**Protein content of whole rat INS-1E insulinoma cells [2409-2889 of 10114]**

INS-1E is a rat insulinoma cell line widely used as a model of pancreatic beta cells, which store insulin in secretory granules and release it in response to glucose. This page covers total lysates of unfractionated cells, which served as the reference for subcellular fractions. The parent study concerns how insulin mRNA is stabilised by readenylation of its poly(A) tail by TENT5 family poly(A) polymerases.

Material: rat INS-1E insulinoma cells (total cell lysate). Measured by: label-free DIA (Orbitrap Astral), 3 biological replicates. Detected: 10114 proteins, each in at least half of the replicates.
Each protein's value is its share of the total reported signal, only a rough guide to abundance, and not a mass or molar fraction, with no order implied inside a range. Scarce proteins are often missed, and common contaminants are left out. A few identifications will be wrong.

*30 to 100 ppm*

| gene name | protein |
| --- | --- |
| A0ABK0LXE8 | Ig-like domain-containing protein |
| Abcf3 | ATP-binding cassette sub-family F member 3 |
| Abhd4 | (Lyso)-N-acylphosphatidylethanolamine lipase |
| AC139642.2 | Coiled-coil domain-containing protein 72 |
| Acadm | Medium-chain specific acyl-CoA dehydrogenase, mitochondrial |
| Acbd3 | Golgi resident protein GCP60 |
| Acsl5 | Long-chain-fatty-acid--CoA ligase 5 |
| Acsl6 | Long-chain-fatty-acid--CoA ligase 6 |
| Adi1 | Acireductone dioxygenase |
| Adprh | ADP-ribosylhydrolase ARH1 |
| Ago2 | Protein argonaute-2 |
| Akap8 | A-kinase anchor protein 8 |
| Akt1 | RAC-alpha serine/threonine-protein kinase |
| Akt2 | RAC-beta serine/threonine-protein kinase |
| Alcam | CD166 antigen |
| Aldh5a1 | Succinate-semialdehyde dehydrogenase, mitochondrial |
| Anapc1 | Anaphase promoting complex subunit 1 |
| Ank3 | Ankyrin 3 |
| Ankrd13a | Ankyrin repeat domain 13a |
| Ankrd44 | Ankyrin repeat domain 44 |
| Anks3 | Ankyrin repeat and SAM domain-containing protein 3 |
| Ano10 | Anoctamin |
| Ap1m2 | AP-1 complex subunit mu-2 |
| Arfgef3 | ARFGEF family member 3 |
| Arhgap35 | Rho GTPase-activating protein 35 |
| Arhgef1 | Rho guanine nucleotide exchange factor 1 |
| Arl6ip1 | ADP-ribosylation factor like GTPase 6 interacting protein 1 |
| Armc10 | Armadillo repeat-containing protein 10 |
| Armh3 | Armadillo-like helical domain containing 3 |
| Arpin | Arpin |
| Asap1 | ArfGAP with SH3 domain, ankyrin repeat and PH domain 1 |
| Ascc3 | Activating signal cointegrator 1 complex subunit 3 |
| Ate1 | Arginyl-tRNA--protein transferase 1 |
| Atg5 | Autophagy protein 5 |
| Atpaf2 | ATP synthase mitochondrial F1 complex assembly factor 2 |
| Atxn7l3b | Ataxin 7-like 3B |
| Babam2 | BRISC and BRCA1-A complex member 2 |
| Bag5 | BAG family molecular chaperone regulator 5 |
| Banf1 | Barrier-to-autointegration factor |
| Bcl2l1 | Bcl-2-like protein 1 |
| Bcl2l13 | Bcl2-like 13 |
| Bcl7a | B-cell CLL/lymphoma 7 protein family member A |
| Bfar | Bifunctional apoptosis regulator |
| Brd4 | Bromodomain containing 4 |
| Bri3bp | Bri3 binding protein |
| Brox | BRO1 domain-containing protein BROX |
| Bud31 | Protein BUD31 homolog |
| Bzw2 | eIF5-mimic protein 1 |
| C4a | Complement C4B |
| Cacna2d1 | Calcium voltage-gated channel auxiliary subunit alpha2delta 1 |
| Cadm4 | Cell adhesion molecule 4 |
| Camk2g | calcium/calmodulin-dependent protein kinase |
| Capn2 | Calpain-2 catalytic subunit |
| Card19 | Caspase recruitment domain-containing protein 19 |
| Carm1 | Histone-arginine methyltransferase CARM1 |
| Cask | Calcium/calmodulin dependent serine protein kinase |
| Castor2 | Cytosolic arginine sensor for mTORC1 subunit 2 |
| Cat | Catalase |
| Cbx5 | Cbx5 protein |
| Ccdc120 | Coiled-coil domain containing 120 |
| Ccm2 | CCM2 scaffold protein |
| Ccnk | Cyclin-K |
| Cdan1 | Codanin 1 |
| Cdk11b | Cyclin-dependent kinase 11B |
| Cdv3 | Carnitine deficiency-associated gene expressed in ventricle 3 |
| Cenpf | Centromere protein F |
| Chd3 | Chromodomain helicase DNA binding protein 3 |
| Cherp | Calcium homeostasis endoplasmic reticulum protein |
| Chmp1b2 | Charged multivesicular body protein 1B2 |
| Cldnd1 | Claudin domain containing 1 |
| Clic4 | Chloride intracellular channel protein |
| Clns1a | Methylosome subunit pICln |
| Cnot2 | CCR4-NOT transcription complex, subunit 2 |
| Coasy | Bifunctional coenzyme A synthase |
| Cox7c | Cytochrome c oxidase subunit 7C, mitochondrial |
| Cpox | Oxygen-dependent coproporphyrinogen-III oxidase, mitochondrial |
| Creld1 | Protein disulfide isomerase Creld1 |
| Crybb3 | Beta-crystallin B3 |
| Csmd2 | CUB and Sushi multiple domains 2 |
| Csnk2b | Casein kinase II subunit beta |
| Ctbs | Di-N-acetylchitobiase |
| Ctdp1 | RNA polymerase II subunit A C-terminal domain phosphatase |
| Dap3 | Small ribosomal subunit protein mS29 |
| Daxx | Death domain-associated protein 6 |
| Dcp1a | 5'-(N(7)-methylguanosine 5'-triphospho)-[mRNA] hydrolase |
| Ddx47 | RNA helicase |
| Ddx59 | Probable ATP-dependent RNA helicase DDX59 |
| Decr2 | Peroxisomal 2,4-dienoyl-CoA reductase [(3E)-enoyl-CoA-producing] |
| Deptor | DEP domain containing MTOR-interacting protein |
| Dhx16 | Pre-mRNA-splicing factor ATP-dependent RNA helicase DHX16 |
| Dimt1 | rRNA adenine N(6)-methyltransferase |
| Dis3 | DIS3 homolog, exosome endoribonuclease and 3'-5' exoribonuclease |
| Dnaaf10 | Dynein axonemal assembly factor 10 |
| Dnajb6 | DnaJ homolog subfamily B member 6 |
| Dnajc11 | DnaJ homolog subfamily C member 11 |
| Dnajc19 | Mitochondrial import inner membrane translocase subunit TIM14 |
| Dock11 | Dedicator of cytokinesis 11 |
| Dock7 | Dedicator of cytokinesis 7 |
| Dock8 | Dedicator of cytokinesis 8 |
| Dop1b | DOP1 leucine zipper like protein B |
| Dph6 | Diphthine--ammonia ligase |
| Dpp9 | dipeptidyl-peptidase IV |
| Dus3l | tRNA-dihydrouridine(47) synthase [NAD(P)(+)]-like |
| Dync1i1 | Dynein cytoplasmic 1 intermediate chain 1 |
| Dynlrb1 | Dynein light chain roadblock-type 1 |
| Ece1 | Endothelin-converting enzyme 1 |
| Ech1 | Delta(3,5)-Delta(2,4)-dienoyl-CoA isomerase, mitochondrial |
| Efr3b | EFR3 homolog B |
| Ehd4 | EH-domain containing 4 |
| Ei24 | Etoposide-induced protein 2.4 homolog |
| Eif2b4 | Translation initiation factor eIF2B subunit delta |
| Eipr1 | EARP and GARP complex-interacting protein 1 |
| Emd | Emerin |
| Enoph1 | Enolase-phosphatase E1 |
| ENSRNOG00000069809 | Uncharacterized protein |
| Epb41l3 | Erythrocyte membrane protein band 4.1-like 3 |
| Ergic2 | Endoplasmic reticulum-Golgi intermediate compartment protein |
| Erlin1 | Erlin-1 |
| Faf1 | Fas associated factor 1 |
| Fam76b | Protein FAM76B |
| Fam91a1 | Fam91a1 protein |
| Far1 | Fatty acyl-CoA reductase |
| Farp1 | FERM, ARHGEF and pleckstrin domain-containing protein 1 |
| Fbxl15 | F-box/LRR-repeat protein 15 |
| Fbxo6 | F-box only protein 6 |
| Fdft1 | Squalene synthase |
| Fkbp8 | Peptidyl-prolyl cis-trans isomerase FKBP8 |
| Flot2 | Flotillin-2 |
| Fnta | Protein farnesyltransferase/geranylgeranyltransferase type-1 subunit alpha |
| Focad | Focadhesin |
| Fubp1 | Far upstream element-binding protein 1 |
| Gabpa | GA-binding protein alpha chain |
| Galnt14 | Polypeptide N-acetylgalactosaminyltransferase |
| Gclm | Glutamate--cysteine ligase regulatory subunit |
| Get1 | Guided entry of tail-anchored proteins factor 1 |
| Ghitm | Growth hormone-inducible transmembrane protein |
| Glb1 | Beta-galactosidase |
| Golm2 | Protein GOLM2 |
| Golph3 | Golgi phosphoprotein 3 |
| Gprasp1 | G protein-coupled receptor associated sorting protein 1 |
| Gpsm1 | G-protein-signaling modulator 1 |
| Gramd1b | GRAM domain containing 1B |
| Gramd2b | GRAM domain-containing protein 2B |
| Grb7 | Growth factor receptor-bound protein 7 |
| Grhpr | Glyoxylate reductase/hydroxypyruvate reductase |
| Gsdme | Gasdermin E |
| Gsr | Glutathione reductase |
| Gstt2 | Glutathione S-transferase theta-2 |
| Gtf2f1 | General transcription factor IIF subunit 1 |
| Gtf3c4 | General transcription factor IIIC subunit 4 |
| Gusb | Beta-glucuronidase |
| H2az1 | Histone H2A.Z |
| Hepacam2 | HEPACAM family member 2 |
| Ift122 | Intraflagellar transport protein 122 homolog |
| Igf2r | Insulin-like growth factor 2 receptor |
| Immp1l | Mitochondrial inner membrane protease subunit |
| Ints7 | Integrator complex subunit 7 |
| Ipo8 | Importin 8 |
| Itpr3 | Inositol 1,4,5-trisphosphate-gated calcium channel ITPR3 |
| Iws1 | Interacts with SUPT6H, CTD assembly factor 1 |
| Jak1 | Tyrosine-protein kinase |
| Kat7 | Histone acetyltransferase |
| Kctd12 | Potassium channel tetramerization domain containing 12 |
| Kdm3a | Lysine-specific demethylase |
| Kgd4 | Alpha-ketoglutarate dehydrogenase subunit 4 |
| Kif13b | Kinesin family member 13B |
| Kif1a | Kinesin-like protein KIF1A |
| Kif21a | Kinesin family member 21A |
| Kif4a | Kinesin family member 4A |
| Kif5c | Kinesin heavy chain isoform 5C |
| Kmt2c | [histone H3]-lysine(4) N-methyltransferase |
| Kpna3 | Importin subunit alpha |
| Lad1 | Ladinin-1 |
| Larp4 | La ribonucleoprotein 4 |
| Larp7 | La-related protein 7 |
| Lcp1 | Lymphocyte cytosolic protein 1 |
| Ldhb | L-lactate dehydrogenase B chain |
| Lims1 | LIM and senescent cell antigen-like-containing domain protein |
| Llgl2 | LLGL scribble cell polarity complex component 2 |
| Lpcat1 | Lysophosphatidylcholine acyltransferase 1 |
| Lrrc40 | Leucine rich repeat containing 40 |
| Lsm2 | U6 snRNA-associated Sm-like protein LSm2 |
| Lsm3 | U6 snRNA-associated Sm-like protein LSm3 |
| Lsm6 | U6 snRNA-associated Sm-like protein LSm6 |
| Manbal | Mannosidase beta like |
| Mapk14 | Mitogen-activated protein kinase 14 |
| Mapk9 | Mitogen-activated protein kinase 9 |
| Mapkapk2 | non-specific serine/threonine protein kinase |
| Mark4 | MAP/microtubule affinity-regulating kinase 4 |
| Mat2b | Methionine adenosyltransferase 2 subunit beta |
| Mbd3 | Methyl-CpG binding domain protein 3 |
| Mboat7 | Leukocyte receptor cluster member 4 |
| Mccc1 | Methylcrotonoyl-CoA carboxylase subunit alpha, mitochondrial |
| Mcmbp | Mini-chromosome maintenance complex-binding protein |
| Mdc1 | Mediator of DNA damage checkpoint protein 1 |
| Mecr | Enoyl-[acyl-carrier-protein] reductase, mitochondrial |
| Mef2d | Myocyte-specific enhancer factor 2D |
| Melk | non-specific serine/threonine protein kinase |
| Mgst3 | Microsomal glutathione S-transferase 3 |
| Micu1 | Calcium uptake protein 1, mitochondrial |
| Mlx | Max-like protein X |
| Mob4 | MOB-like protein phocein |
| Mpc1 | Mitochondrial pyruvate carrier |
| Mrpl1 | Large ribosomal subunit protein uL1m |
| Mrpl11 | Large ribosomal subunit protein uL11m |
| Mrpl13 | Mitochondrial ribosomal protein L13 |
| Mrpl14 | Large ribosomal subunit protein uL14m |
| Mrpl15 | Large ribosomal subunit protein uL15m |
| Mrpl17 | Large ribosomal subunit protein bL17m |
| Mrpl20 | Large ribosomal subunit protein bL20m |
| Mrpl28 | Large ribosomal subunit protein bL28m |
| Mrpl39 | Large ribosomal subunit protein mL39 |
| Mrpl47 | Large ribosomal subunit protein uL29m |
| Mrpl48 | Mitochondrial ribosomal protein L48 |
| Mrps14 | Mitochondrial ribosomal protein S14 |
| Mrps17 | Mitochondrial ribosomal protein S17 |
| Mrps21 | Mitochondrial ribosomal protein S21 |
| Mrps22 | Mitochondrial ribosomal protein S22 |
| Mrps23 | Small ribosomal subunit protein mS23 |
| Mrps25 | Small ribosomal subunit protein mS25 |
| Mrps31 | Small ribosomal subunit protein mS31 |
| Mrps34 | SplA/ryanodine receptor domain and SOCS box containing 3 |
| Mrps35 | Mitochondrial ribosomal protein S35 |
| Mrps7 | Small ribosomal subunit protein uS7m |
| Mrps9 | Small ribosomal subunit protein uS9m |
| Mrrf | Ribosome-recycling factor, mitochondrial |
| Msi1 | RNA-binding protein Musashi homolog 1 |
| Mt-atp6 | ATP synthase F(0) complex subunit a |
| Mthfd2 | methenyltetrahydrofolate cyclohydrolase |
| Muc13 | Mucin-13 |
| Mvb12a | Multivesicular body subunit 12A |
| Myh10 | Myosin-10 |
| Myh14 | Myosin heavy chain 14 |
| Myo1b | Unconventional myosin-Ib |
| Naa20 | N-alpha-acetyltransferase 20 |
| Naa30 | N-alpha-acetyltransferase 30 |
| Nae1 | NEDD8-activating enzyme E1 regulatory subunit |
| Nagk | N-acetyl-D-glucosamine kinase |
| Nat8f4 | N-acetyltransferase 8 (GCN5-related) family member 4 |
| Natd1 | Protein NATD1 |
| Nbas | NBAS subunit of NRZ tethering complex |
| Ncapd2 | Condensin complex subunit 1 |
| Ncapd3 | Condensin-2 complex subunit D3 |
| Ncapg | Non-SMC condensin I complex, subunit G |
| Ncbp2 | Nuclear cap-binding protein subunit 2 |
| Ncdn | Neurochondrin |
| Nck2 | Cytoplasmic protein |
| Ncoa5 | Nuclear receptor coactivator 5 |
| Ncor2 | Nuclear receptor co-repressor 2 |
| Ndc1 | Nucleoporin NDC1 |
| Ndufs8 | NADH dehydrogenase [ubiquinone] iron-sulfur protein 8, mitochondrial |
| Nelfcd | Negative elongation factor complex member C/D |
| Ngly1 | Peptide-N(4)-(N-acetyl-beta-glucosaminyl)asparagine amidase |
| Nherf1 | Na(+)/H(+) exchange regulatory cofactor NHE-RF1 |
| Niban2 | Protein Niban 2 |
| Nipbl | Nipped-B protein |
| Nln | Neurolysin, mitochondrial |
| Nol8 | Nucleolar protein 8 |
| Nras | GTPase NRas |
| Ntan1 | N-terminal asparagine amidase |
| Nudcd3 | NudC domain containing 3 |
| Nup107 | Nuclear pore complex protein |
| Nup153 | Nuclear pore complex protein Nup153 |
| Nup160 | Nucleoporin 160 |
| Nup188 | Nucleoporin NUP188 |
| Nup210 | Nuclear pore membrane glycoprotein 210 |
| Nup214 | Nucleoporin 214 |
| Nup43 | LOC683983 protein |
| Nutf2 | Nuclear transport factor 2 |
| Nxf1 | Nuclear RNA export factor 1 |
| Odr4 | Protein odr-4 homolog |
| Orc3 | Origin recognition complex subunit 3 |
| Os9 | Protein OS-9 |
| Osbpl1a | Oxysterol-binding protein-related protein 1 |
| Osbpl8 | Oxysterol-binding protein |
| Osbpl9 | Oxysterol-binding protein |
| Otud6b | ubiquitinyl hydrolase 1 |
| Ovca2 | Esterase OVCA2 |
| Oxnad1 | Oxidoreductase NAD-binding domain-containing protein 1 |
| Oxr1 | Oxidation resistance protein 1 |
| Oxsr1 | Serine/threonine-protein kinase OSR1 |
| Pacs1 | Phosphofurin acidic cluster sorting protein 1 |
| Pacs2 | Phosphofurin acidic cluster sorting protein 2 |
| Pak1 | Serine/threonine-protein kinase PAK 1 |
| Pcmt1 | Protein-L-isoaspartate(D-aspartate) O-methyltransferase |
| Pdcd11 | Protein RRP5 homolog |
| Pdcd4 | Programmed cell death protein 4 |
| Pdcl3 | Phosducin-like protein 3 |
| Pde12 | Phosphodiesterase 12 |
| Pde1c | Phosphodiesterase |
| Pdhx | Dihydrolipoamide acetyltransferase component of pyruvate dehydrogenase complex |
| Pdlim1 | PDZ and LIM domain protein 1 |
| Pdp1 | [Pyruvate dehydrogenase [acetyl-transferring]]-phosphatase 1, mitochondrial |
| Pdpr | Pyruvate dehydrogenase phosphatase regulatory subunit, mitochondrial |
| Pef1 | Peflin |
| Pelo | Protein pelota homolog |
| Pelp1 | Proline-, glutamic acid- and leucine-rich protein 1 |
| Pfdn1 | Prefoldin subunit 1 |
| Pfdn6 | Prefoldin subunit 6 |
| Pgghg | Protein-glucosylgalactosylhydroxylysine glucosidase |
| Pigs | GPI-anchor transamidase component PIGS |
| Pih1d1 | PIH1 domain-containing protein 1 |
| Pitpnm2 | Phosphatidylinositol transfer protein, membrane-associated 2 |
| Plaa | Phospholipase A-2-activating protein |
| Plekha1 | Pleckstrin homology domain containing A1 |
| Pnpla6 | Patatin-like phospholipase domain containing 6 |
| Pole | DNA polymerase epsilon catalytic subunit |
| Polr2a | DNA-directed RNA polymerase subunit |
| Polr3c | DNA-directed RNA polymerase III subunit RPC3 |
| Ppil1 | Peptidyl-prolyl cis-trans isomerase |
| Ppp1r9b | Neurabin-2 |
| Ppp2r2d | Serine/threonine-protein phosphatase 2A 55 kDa regulatory subunit B |
| Ppp2r5b | Serine/threonine-protein phosphatase 2A 56 kDa regulatory subunit beta isoform |
| Ppp4r3a | SMEK homolog 1 |
| Prc1 | Protein regulator of cytokinesis 1 |
| Preb | Prolactin regulatory element-binding protein |
| Prelid1 | PRELI domain containing 1 |
| Prim1 | DNA primase |
| Prim2 | DNA primase large subunit |
| Prkab1 | 5'-AMP-activated protein kinase subunit beta-1 |
| Prkcb | Protein kinase C beta type |
| Prmt5 | Protein arginine N-methyltransferase 5 |
| Prmt7 | Protein arginine N-methyltransferase 7 |
| Prpf3 | U4/U6 small nuclear ribonucleoprotein Prp3 |
| Prpf38b | Pre-mRNA-splicing factor 38B |
| Prrc2a | Proline-rich coiled-coil 2A |
| Prune1 | Exopolyphosphatase PRUNE1 |
| Prxl2a | Peroxiredoxin-like 2A |
| Pten | Phosphatidylinositol 3,4,5-trisphosphate 3-phosphatase and dual-specificity protein phosphatase PTEN |
| Ptov1 | Prostate tumor-overexpressed gene 1 protein homolog |
| Ptpn2 | Tyrosine-protein phosphatase non-receptor type |
| Ptprf | Receptor-type tyrosine-protein phosphatase F |
| Pus10 | tRNA pseudouridine(55) synthase |
| Pwp1 | PWP1 homolog, endonuclein |
| Q5M888 | UPF0415 protein C7orf25 homolog |
| Qng1 | Queuosine 5'-phosphate N-glycosylase/hydrolase |
| Qsox2 | Sulfhydryl oxidase |
| Rab33b | small monomeric GTPase |
| Rab4a | Ras-related protein Rab-4A |
| Rabl2 | RAB, member of RAS oncogene family like 2 |
| Rai14 | Ankycorbin |
| Rapgef4 | Rap guanine nucleotide exchange factor 4 |
| Rbbp5 | Retinoblastoma-binding protein 5 |
| Rbm17 | Splicing factor 45 |
| Rbm42 | RNA-binding protein 42 |
| Rbm4b | RNA-binding protein 4B |
| Rcor1 | REST corepressor 1 |
| Rela | Transcription factor p65 |
| Rexo2 | Oligoribonuclease, mitochondrial |
| Rfc5 | Replication factor C subunit 5 |
| Rmdn1 | Regulator of microtubule dynamics protein 1 |
| Rnf2 | E3 ubiquitin-protein ligase RING2 |
| Rock2 | Rho-associated protein kinase 2 |
| Romo1 | Reactive oxygen species modulator 1 |
| Rpa2 | Replication protein A 32 kDa subunit |
| Rpain | RPA-interacting protein |
| Rps6ka4 | Ribosomal protein S6 kinase |
| Rrm2l1 | Ribonucleoside-diphosphate reductase subunit M2 |
| Rrp12 | Ribosomal RNA processing 12 |
| Rrp1b | Ribosomal RNA processing 1B |
| Rsu1 | Ras suppressor protein 1 |
| Rtf1 | RNA polymerase-associated protein RTF1 homolog |
| Rufy3 | RUN and FYVE domain containing 3 |
| Sarm1 | NAD(+) hydrolase SARM1 |
| Scamp3 | Secretory carrier-associated membrane protein |
| Scg2 | Secretogranin-2 |
| Sdhd | Succinate dehydrogenase [ubiquinone] cytochrome b small subunit, mitochondrial |
| Sdsl | Serine dehydratase-like |
| Sh2b1 | SH2B adaptor protein 1 |
| Sh3bgrl2 | SH3 domain-binding glutamic acid-rich-like protein |
| Sh3glb1 | Endophilin-B1 |
| Sh3glb2 | Endophilin-B2 |
| Shoc2 | Leucine-rich repeat protein SHOC-2 |
| Shroom2 | Shroom family member 2 |
| Shtn1 | Shootin-1 |
| Skic2 | SKI2 subunit of superkiller complex |
| Skic3 | SKI3 subunit of superkiller complex |
| Slc25a53 | Mcart1l protein |
| Slc27a4 | Arachidonate--CoA ligase |
| Slc35b2 | Adenosine 3'-phospho 5'-phosphosulfate transporter 1 |
| Slc35e1 | Solute carrier family 35 member E1 |
| Slc35g2 | Solute carrier family 35 member G2 |
| Slc38a3 | Sodium-coupled neutral amino acid transporter 3 |
| Slc43a2 | Large neutral amino acids transporter small subunit 4 |
| Slc4a4 | Electrogenic sodium bicarbonate cotransporter 1 |
| Slc7a1 | High affinity cationic amino acid transporter 1 |
| Slirp | SRA stem-loop-interacting RNA-binding protein, mitochondrial |
| Smarcd2 | SWI/SNF-related matrix-associated actin-dependent regulator of chromatin subfamily D member 2 |
| Snrnp27 | U4/U6.U5 small nuclear ribonucleoprotein 27 kDa protein |
| Snx9 | Sorting nexin 9 |
| Spag9 | C-Jun-amino-terminal kinase-interacting protein 4 |
| Spc25 | Kinetochore protein Spc25 |
| Spint2 | Kunitz-type protease inhibitor 2 |
| Spire1 | Spire-type actin nucleation factor 1 |
| Srbd1 | S1 RNA-binding domain-containing protein 1 |
| Src | Proto-oncogene tyrosine-protein kinase Src |
| Srek1 | Splicing regulatory glutamic acid and lysine rich protein 1 |
| Srpk2 | non-specific serine/threonine protein kinase |
| Stat5a | Signal transducer and activator of transcription |
| Stk3 | non-specific serine/threonine protein kinase |
| Stn1 | CST complex subunit STN1 |
| Strbp | Spermatid perinuclear RNA-binding protein |
| Strn4 | Striatin 4 |
| Stx12 | Syntaxin-12 |
| Stx1a | Syntaxin-1A |
| Stx8 | Syntaxin-8 |
| Stxbp2 | Syntaxin binding protein 2 |
| Stxbp3 | Syntaxin binding protein 3 |
| Sun2 | Sad1 and UNC84 domain containing 2 |
| Supt6h | Transcription elongation factor SPT6 |
| Supv3l1 | ATP-dependent RNA helicase SUPV3L1, mitochondrial |
| Susd2 | Sushi domain containing 2 |
| Synj1 | phosphoinositide 5-phosphatase |
| Syvn1 | RING-type E3 ubiquitin transferase |
| Tagln3 | Transgelin-3 |
| Tbc1d1 | TBC1 domain family member 1 |
| Tbc1d32 | Protein broad-minded |
| Tbce | Tubulin-specific chaperone E |
| Tcn2 | Transcobalamin-2 |
| Terf2 | Telomeric repeat-binding factor |
| Tex10 | Testis expressed 10 |
| Thg1l | Probable tRNA(His) guanylyltransferase |
| Thoc5 | THO complex subunit 5 |
| Timeless | Timeless circadian regulator |
| Timm21 | Mitochondrial import inner membrane translocase subunit Tim21 |
| Tlcd3b | TLC domain containing 3B |
| Tmcc3 | Transmembrane and coiled-coil domain family 3 |
| Tmem120a | Transmembrane protein 120A |
| Tmf1 | TATA element modulatory factor 1 |
| Tnks1bp1 | Tankyrase 1 binding protein 1 |
| Tom1l2 | Target of myb1 like 2 membrane trafficking protein |
| Tor2a | Torsin-2A |
| Trim3 | RING-type E3 ubiquitin transferase |
| Trip11 | Thyroid hormone receptor interactor 11 |
| Trip13 | Pachytene checkpoint protein 2 homolog |
| Tsr1 | Pre-rRNA-processing protein TSR1 homolog |
| Tubgcp4 | Gamma-tubulin complex component |
| Tusc3 | Tumor suppressor candidate 3 |
| Txlna | Taxilin alpha |
| Ube2h | Ubiquitin-conjugating enzyme E2 H |
| Ube2v2 | Ubiquitin-conjugating enzyme E2 variant 2 |
| Ubn2 | Ubinuclein-2 |
| Ugt1a6a | UDP-glucuronosyltransferase |
| Uqcc2 | Ubiquinol-cytochrome-c reductase complex assembly factor 2 |
| Usp34 | ubiquitinyl hydrolase 1 |
| Utrn | Utrophin |
| Vat1l | Vesicle amine transport 1-like |
| Vgf | Neurosecretory protein VGF |
| Vkorc1l1 | vitamin-K-epoxide reductase (warfarin-sensitive) |
| Vps25 | Vacuolar protein-sorting-associated protein 25 |
| Vps35l | VPS35 endosomal protein-sorting factor-like |
| Vps53 | Vacuolar protein sorting-associated protein 53 homolog |
| Vps8 | VPS8 subunit of CORVET complex |
| Vsig10 | V-set and immunoglobulin domain containing 10 |
| Wasf1 | Actin-binding protein WASF1 |
| Washc4 | WASH complex subunit 4 |
| Washc5 | WASH complex subunit 5 |
| Wdhd1 | WD repeat and HMG-box DNA-binding protein 1 |
| Wdr18 | WD repeat-containing protein 18 |
| Wdr4 | WD repeat domain 4 |
| Wdr47 | WD repeat domain 47 |
| Wdr5 | WD repeat-containing protein 5 |
| Wnk2 | non-specific serine/threonine protein kinase |
| Xrcc6 | X-ray repair cross complementing 6 |
| Ybx3 | Y-box-binding protein 3 |
| Yme1l1 | YME1-like 1 ATPase |
| Ythdf3 | YTH domain-containing family protein |
| Yy1 | Transcription factor YY2 |
| Zbtb20 | Zinc finger and BTB domain containing 20 |
| Zc3hav1 | Zinc finger CCCH-type antiviral protein 1 |
| Zcchc8 | Zinc finger CCHC domain-containing protein 8 |
| Zcchc9 | Zinc finger CCHC-type containing 9 |
| Zdhhc13 | Palmitoyltransferase |
| Zfp326 | DBIRD complex subunit ZNF326 |
| Zfp638 | Zinc finger protein 638 |
| Zfp787 | Zinc finger protein 787 |
| Zfyve9 | Zinc finger FYVE domain-containing protein |
| Znf148 | Zinc finger protein 148 |
| Znf830 | Zinc finger protein 830 |
| Znrd2 | Zinc ribbon domain containing 2 |
| Zwilch | Protein zwilch |